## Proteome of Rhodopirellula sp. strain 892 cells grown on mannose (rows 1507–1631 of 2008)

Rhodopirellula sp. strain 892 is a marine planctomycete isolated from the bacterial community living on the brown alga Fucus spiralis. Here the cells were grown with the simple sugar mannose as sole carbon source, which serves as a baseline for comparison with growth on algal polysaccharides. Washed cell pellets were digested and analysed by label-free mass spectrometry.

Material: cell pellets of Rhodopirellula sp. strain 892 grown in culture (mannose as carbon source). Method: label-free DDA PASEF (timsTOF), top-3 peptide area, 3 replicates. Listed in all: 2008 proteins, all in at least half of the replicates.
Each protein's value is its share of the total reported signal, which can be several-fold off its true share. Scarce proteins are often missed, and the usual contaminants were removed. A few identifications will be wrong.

{"Gene or accession": "NNIAPDME_05540", "Name": "Redox-sensing transcriptional repressor Rex 1", "Share (ppm)": 28, "Seen in": "3/3"}
{"Gene or accession": "NNIAPDME_04395", "Name": "hypothetical protein", "Share (ppm)": 28, "Seen in": "3/3"}
{"Gene or accession": "NNIAPDME_03588", "Name": "hypothetical protein", "Share (ppm)": 28, "Seen in": "3/3"}
{"Gene or accession": "NNIAPDME_06196", "Name": "hypothetical protein", "Share (ppm)": 28, "Seen in": "3/3"}
{"Gene or accession": "NNIAPDME_01865", "Name": "hypothetical protein", "Share (ppm)": 28, "Seen in": "3/3"}
{"Gene or accession": "NNIAPDME_06081", "Name": "hypothetical protein", "Share (ppm)": 28, "Seen in": "3/3"}
{"Gene or accession": "NNIAPDME_06257", "Name": "Chaperone protein HscA", "Share (ppm)": 28, "Seen in": "3/3"}
{"Gene or accession": "NNIAPDME_01456", "Name": "hypothetical protein", "Share (ppm)": 28, "Seen in": "3/3"}
{"Gene or accession": "NNIAPDME_04643", "Name": "hypothetical protein", "Share (ppm)": 28, "Seen in": "3/3"}
{"Gene or accession": "NNIAPDME_00061", "Name": "hypothetical protein", "Share (ppm)": 27, "Seen in": "3/3"}
{"Gene or accession": "NNIAPDME_05067", "Name": "hypothetical protein", "Share (ppm)": 27, "Seen in": "3/3"}
{"Gene or accession": "NNIAPDME_03173", "Name": "hypothetical protein", "Share (ppm)": 27, "Seen in": "3/3"}
{"Gene or accession": "NNIAPDME_03178", "Name": "hypothetical protein", "Share (ppm)": 27, "Seen in": "3/3"}
{"Gene or accession": "NNIAPDME_01433", "Name": "N-acetylgalactosamine-6-O-sulfatase", "Share (ppm)": 27, "Seen in": "3/3"}
{"Gene or accession": "NNIAPDME_03127", "Name": "3-oxoacyl-[acyl-carrier-protein] synthase 2", "Share (ppm)": 27, "Seen in": "3/3"}
{"Gene or accession": "NNIAPDME_02484", "Name": "Lactate utilization protein A", "Share (ppm)": 27, "Seen in": "3/3"}
{"Gene or accession": "NNIAPDME_05623", "Name": "hypothetical protein", "Share (ppm)": 27, "Seen in": "3/3"}
{"Gene or accession": "NNIAPDME_03091", "Name": "hypothetical protein", "Share (ppm)": 27, "Seen in": "3/3"}
{"Gene or accession": "NNIAPDME_03587", "Name": "hypothetical protein", "Share (ppm)": 26, "Seen in": "3/3"}
{"Gene or accession": "NNIAPDME_00870", "Name": "hypothetical protein", "Share (ppm)": 26, "Seen in": "3/3"}
{"Gene or accession": "NNIAPDME_02562", "Name": "hypothetical protein", "Share (ppm)": 26, "Seen in": "3/3"}
{"Gene or accession": "NNIAPDME_00485", "Name": "hypothetical protein", "Share (ppm)": 26, "Seen in": "3/3"}
{"Gene or accession": "NNIAPDME_05191", "Name": "hypothetical protein", "Share (ppm)": 26, "Seen in": "3/3"}
{"Gene or accession": "NNIAPDME_02960", "Name": "putative protein", "Share (ppm)": 26, "Seen in": "3/3"}
{"Gene or accession": "NNIAPDME_04337", "Name": "hypothetical protein", "Share (ppm)": 26, "Seen in": "3/3"}
{"Gene or accession": "NNIAPDME_04583", "Name": "Cobalt-zinc-cadmium resistance protein CzcA", "Share (ppm)": 26, "Seen in": "3/3"}
{"Gene or accession": "NNIAPDME_03442", "Name": "hypothetical protein", "Share (ppm)": 26, "Seen in": "3/3"}
{"Gene or accession": "NNIAPDME_03309", "Name": "hypothetical protein", "Share (ppm)": 26, "Seen in": "3/3"}
{"Gene or accession": "NNIAPDME_01724", "Name": "hypothetical protein", "Share (ppm)": 26, "Seen in": "3/3"}
{"Gene or accession": "NNIAPDME_02664", "Name": "putative ATP-dependent DNA helicase YoaA", "Share (ppm)": 25, "Seen in": "3/3"}
{"Gene or accession": "NNIAPDME_00398", "Name": "hypothetical protein", "Share (ppm)": 25, "Seen in": "3/3"}
{"Gene or accession": "NNIAPDME_02713", "Name": "Oligoendopeptidase F plasmid", "Share (ppm)": 25, "Seen in": "3/3"}
{"Gene or accession": "NNIAPDME_06827", "Name": "Inositol 2-dehydrogenase/D-chiro-inositol 3-dehydrogenase", "Share (ppm)": 25, "Seen in": "3/3"}
{"Gene or accession": "NNIAPDME_05040", "Name": "Rhamnulokinase", "Share (ppm)": 25, "Seen in": "3/3"}
{"Gene or accession": "NNIAPDME_01842", "Name": "Protein-glutamate methylesterase/protein-glutamine glutaminase", "Share (ppm)": 25, "Seen in": "3/3"}
{"Gene or accession": "NNIAPDME_05372", "Name": "Serine/threonine-protein kinase PknD", "Share (ppm)": 25, "Seen in": "3/3"}
{"Gene or accession": "NNIAPDME_04090", "Name": "hypothetical protein", "Share (ppm)": 25, "Seen in": "3/3"}
{"Gene or accession": "NNIAPDME_04994", "Name": "hypothetical protein", "Share (ppm)": 25, "Seen in": "3/3"}
{"Gene or accession": "NNIAPDME_03764", "Name": "Bicarbonate transport ATP-binding protein CmpC", "Share (ppm)": 25, "Seen in": "3/3"}
{"Gene or accession": "NNIAPDME_00503", "Name": "hypothetical protein", "Share (ppm)": 25, "Seen in": "3/3"}
{"Gene or accession": "NNIAPDME_03285", "Name": "RCS-specific HTH-type transcriptional activator RclR", "Share (ppm)": 25, "Seen in": "3/3"}
{"Gene or accession": "NNIAPDME_03000", "Name": "hypothetical protein", "Share (ppm)": 25, "Seen in": "3/3"}
{"Gene or accession": "NNIAPDME_06751", "Name": "hypothetical protein", "Share (ppm)": 25, "Seen in": "3/3"}
{"Gene or accession": "NNIAPDME_05312", "Name": "Serine/threonine-protein kinase PknD", "Share (ppm)": 25, "Seen in": "3/3"}
{"Gene or accession": "NNIAPDME_01101", "Name": "hypothetical protein", "Share (ppm)": 25, "Seen in": "3/3"}
{"Gene or accession": "NNIAPDME_05977", "Name": "hypothetical protein", "Share (ppm)": 25, "Seen in": "3/3"}
{"Gene or accession": "NNIAPDME_05262", "Name": "hypothetical protein", "Share (ppm)": 25, "Seen in": "3/3"}
{"Gene or accession": "NNIAPDME_02613", "Name": "hypothetical protein", "Share (ppm)": 25, "Seen in": "3/3"}
{"Gene or accession": "NNIAPDME_00906", "Name": "Tetracycline 7-halogenase", "Share (ppm)": 25, "Seen in": "3/3"}
{"Gene or accession": "NNIAPDME_03924", "Name": "Macrolide export protein MacA", "Share (ppm)": 25, "Seen in": "3/3"}
{"Gene or accession": "NNIAPDME_00997", "Name": "hypothetical protein", "Share (ppm)": 25, "Seen in": "3/3"}
{"Gene or accession": "NNIAPDME_00866", "Name": "Acetylornithine/succinyldiaminopimelate aminotransferase", "Share (ppm)": 24, "Seen in": "3/3"}
{"Gene or accession": "NNIAPDME_05585", "Name": "2-dehydro-3-deoxyphosphooctonate aldolase", "Share (ppm)": 24, "Seen in": "3/3"}
{"Gene or accession": "NNIAPDME_04574", "Name": "hypothetical protein", "Share (ppm)": 24, "Seen in": "3/3"}
{"Gene or accession": "NNIAPDME_03684", "Name": "Elongation factor 4", "Share (ppm)": 24, "Seen in": "3/3"}
{"Gene or accession": "NNIAPDME_02659", "Name": "Alanine dehydrogenase", "Share (ppm)": 24, "Seen in": "3/3"}
{"Gene or accession": "NNIAPDME_01124", "Name": "Thioredoxin reductase", "Share (ppm)": 24, "Seen in": "3/3"}
{"Gene or accession": "NNIAPDME_03557", "Name": "hypothetical protein", "Share (ppm)": 24, "Seen in": "3/3"}
{"Gene or accession": "NNIAPDME_04652", "Name": "hypothetical protein", "Share (ppm)": 24, "Seen in": "3/3"}
{"Gene or accession": "NNIAPDME_06074", "Name": "hypothetical protein", "Share (ppm)": 24, "Seen in": "3/3"}
{"Gene or accession": "NNIAPDME_04954", "Name": "hypothetical protein", "Share (ppm)": 24, "Seen in": "3/3"}
{"Gene or accession": "NNIAPDME_03422", "Name": "hypothetical protein", "Share (ppm)": 24, "Seen in": "3/3"}
{"Gene or accession": "NNIAPDME_04609", "Name": "hypothetical protein", "Share (ppm)": 24, "Seen in": "3/3"}
{"Gene or accession": "NNIAPDME_02591", "Name": "hypothetical protein", "Share (ppm)": 24, "Seen in": "3/3"}
{"Gene or accession": "NNIAPDME_00066", "Name": "hypothetical protein", "Share (ppm)": 24, "Seen in": "3/3"}
{"Gene or accession": "NNIAPDME_06803", "Name": "Elongation factor P", "Share (ppm)": 24, "Seen in": "3/3"}
{"Gene or accession": "NNIAPDME_03604", "Name": "Ribosomal RNA large subunit methyltransferase K/L", "Share (ppm)": 24, "Seen in": "3/3"}
{"Gene or accession": "NNIAPDME_00254", "Name": "hypothetical protein", "Share (ppm)": 24, "Seen in": "3/3"}
{"Gene or accession": "NNIAPDME_02838", "Name": "Phosphoglucosamine mutase", "Share (ppm)": 24, "Seen in": "3/3"}
{"Gene or accession": "NNIAPDME_00308", "Name": "Undecaprenyl-phosphate 4-deoxy-4-formamido-L-arabinose transferase", "Share (ppm)": 24, "Seen in": "3/3"}
{"Gene or accession": "NNIAPDME_04052", "Name": "Serine/threonine-protein kinase PknD", "Share (ppm)": 24, "Seen in": "3/3"}
{"Gene or accession": "NNIAPDME_03174", "Name": "hypothetical protein", "Share (ppm)": 24, "Seen in": "3/3"}
{"Gene or accession": "NNIAPDME_02245", "Name": "hypothetical protein", "Share (ppm)": 24, "Seen in": "3/3"}
{"Gene or accession": "NNIAPDME_05807", "Name": "Adaptive-response sensory-kinase SasA", "Share (ppm)": 24, "Seen in": "3/3"}
{"Gene or accession": "NNIAPDME_05843", "Name": "hypothetical protein", "Share (ppm)": 23, "Seen in": "3/3"}
{"Gene or accession": "NNIAPDME_04082", "Name": "Inositol 2-dehydrogenase/D-chiro-inositol 3-dehydrogenase", "Share (ppm)": 23, "Seen in": "3/3"}
{"Gene or accession": "NNIAPDME_05969", "Name": "hypothetical protein", "Share (ppm)": 23, "Seen in": "3/3"}
{"Gene or accession": "NNIAPDME_04838", "Name": "hypothetical protein", "Share (ppm)": 23, "Seen in": "3/3"}
{"Gene or accession": "NNIAPDME_06630", "Name": "hypothetical protein", "Share (ppm)": 23, "Seen in": "3/3"}
{"Gene or accession": "NNIAPDME_00752", "Name": "Putative alkyl/aryl-sulfatase YjcS", "Share (ppm)": 23, "Seen in": "3/3"}
{"Gene or accession": "NNIAPDME_06172", "Name": "hypothetical protein", "Share (ppm)": 23, "Seen in": "3/3"}
{"Gene or accession": "NNIAPDME_04663", "Name": "hypothetical protein", "Share (ppm)": 23, "Seen in": "3/3"}
{"Gene or accession": "NNIAPDME_03673", "Name": "Multidrug export protein AcrF", "Share (ppm)": 23, "Seen in": "3/3"}
{"Gene or accession": "NNIAPDME_03043", "Name": "hypothetical protein", "Share (ppm)": 23, "Seen in": "3/3"}
{"Gene or accession": "NNIAPDME_00029", "Name": "hypothetical protein", "Share (ppm)": 23, "Seen in": "3/3"}
{"Gene or accession": "NNIAPDME_04868", "Name": "hypothetical protein", "Share (ppm)": 23, "Seen in": "3/3"}
{"Gene or accession": "NNIAPDME_02230", "Name": "Adaptive-response sensory-kinase SasA", "Share (ppm)": 23, "Seen in": "3/3"}
{"Gene or accession": "NNIAPDME_05013", "Name": "hypothetical protein", "Share (ppm)": 23, "Seen in": "3/3"}
{"Gene or accession": "NNIAPDME_02112", "Name": "hypothetical protein", "Share (ppm)": 23, "Seen in": "3/3"}
{"Gene or accession": "NNIAPDME_02781", "Name": "DNA polymerase/3'-5' exonuclease PolX", "Share (ppm)": 23, "Seen in": "3/3"}
{"Gene or accession": "NNIAPDME_00020", "Name": "hypothetical protein", "Share (ppm)": 22, "Seen in": "3/3"}
{"Gene or accession": "NNIAPDME_01935", "Name": "hypothetical protein", "Share (ppm)": 22, "Seen in": "3/3"}
{"Gene or accession": "NNIAPDME_01040", "Name": "NAD-dependent malic enzyme", "Share (ppm)": 22, "Seen in": "2/3"}
{"Gene or accession": "NNIAPDME_05786", "Name": "Ribonuclease P protein component", "Share (ppm)": 22, "Seen in": "3/3"}
{"Gene or accession": "NNIAPDME_03917", "Name": "hypothetical protein", "Share (ppm)": 22, "Seen in": "3/3"}
{"Gene or accession": "NNIAPDME_04938", "Name": "Methionine synthase", "Share (ppm)": 22, "Seen in": "3/3"}
{"Gene or accession": "NNIAPDME_06792", "Name": "hypothetical protein", "Share (ppm)": 22, "Seen in": "3/3"}
{"Gene or accession": "NNIAPDME_01802", "Name": "Peptidoglycan O-acetyltransferase", "Share (ppm)": 22, "Seen in": "3/3"}
{"Gene or accession": "NNIAPDME_05122", "Name": "hypothetical protein", "Share (ppm)": 22, "Seen in": "3/3"}
{"Gene or accession": "NNIAPDME_05458", "Name": "hypothetical protein", "Share (ppm)": 22, "Seen in": "3/3"}
{"Gene or accession": "NNIAPDME_04940", "Name": "hypothetical protein", "Share (ppm)": 22, "Seen in": "3/3"}
{"Gene or accession": "NNIAPDME_05762", "Name": "hypothetical protein", "Share (ppm)": 22, "Seen in": "3/3"}
{"Gene or accession": "NNIAPDME_05344", "Name": "hypothetical protein", "Share (ppm)": 22, "Seen in": "3/3"}
{"Gene or accession": "NNIAPDME_03911", "Name": "hypothetical protein", "Share (ppm)": 22, "Seen in": "3/3"}
{"Gene or accession": "NNIAPDME_00486", "Name": "hypothetical protein", "Share (ppm)": 22, "Seen in": "3/3"}
{"Gene or accession": "NNIAPDME_05151", "Name": "hypothetical protein", "Share (ppm)": 22, "Seen in": "3/3"}
{"Gene or accession": "NNIAPDME_06470", "Name": "Protein tas", "Share (ppm)": 22, "Seen in": "3/3"}
{"Gene or accession": "NNIAPDME_03165", "Name": "hypothetical protein", "Share (ppm)": 22, "Seen in": "3/3"}
{"Gene or accession": "NNIAPDME_01522", "Name": "hypothetical protein", "Share (ppm)": 22, "Seen in": "3/3"}
{"Gene or accession": "NNIAPDME_03118", "Name": "hypothetical protein", "Share (ppm)": 21, "Seen in": "3/3"}
{"Gene or accession": "NNIAPDME_02440", "Name": "putative metabolite transport protein CsbC", "Share (ppm)": 21, "Seen in": "3/3"}
{"Gene or accession": "NNIAPDME_05575", "Name": "Thermostable carboxypeptidase 1", "Share (ppm)": 21, "Seen in": "3/3"}
{"Gene or accession": "NNIAPDME_02172", "Name": "Flagellar biosynthesis protein FlhA", "Share (ppm)": 21, "Seen in": "3/3"}
{"Gene or accession": "NNIAPDME_05276", "Name": "hypothetical protein", "Share (ppm)": 21, "Seen in": "3/3"}
{"Gene or accession": "NNIAPDME_03353", "Name": "hypothetical protein", "Share (ppm)": 21, "Seen in": "3/3"}
{"Gene or accession": "NNIAPDME_01015", "Name": "Inositol 2-dehydrogenase/D-chiro-inositol 3-dehydrogenase", "Share (ppm)": 21, "Seen in": "3/3"}
{"Gene or accession": "NNIAPDME_05504", "Name": "hypothetical protein", "Share (ppm)": 21, "Seen in": "3/3"}
{"Gene or accession": "NNIAPDME_04452", "Name": "hypothetical protein", "Share (ppm)": 21, "Seen in": "3/3"}
{"Gene or accession": "NNIAPDME_01979", "Name": "Tryptophan synthase alpha chain", "Share (ppm)": 21, "Seen in": "3/3"}
{"Gene or accession": "NNIAPDME_03175", "Name": "Vitamin B12 import ATP-binding protein BtuD", "Share (ppm)": 21, "Seen in": "3/3"}
{"Gene or accession": "NNIAPDME_03575", "Name": "hypothetical protein", "Share (ppm)": 21, "Seen in": "3/3"}
{"Gene or accession": "NNIAPDME_05155", "Name": "hypothetical protein", "Share (ppm)": 21, "Seen in": "3/3"}
{"Gene or accession": "NNIAPDME_03597", "Name": "hypothetical protein", "Share (ppm)": 20, "Seen in": "3/3"}
{"Gene or accession": "NNIAPDME_03509", "Name": "hypothetical protein", "Share (ppm)": 20, "Seen in": "3/3"}
{"Gene or accession": "NNIAPDME_04656", "Name": "Linear gramicidin synthase subunit D", "Share (ppm)": 20, "Seen in": "3/3"}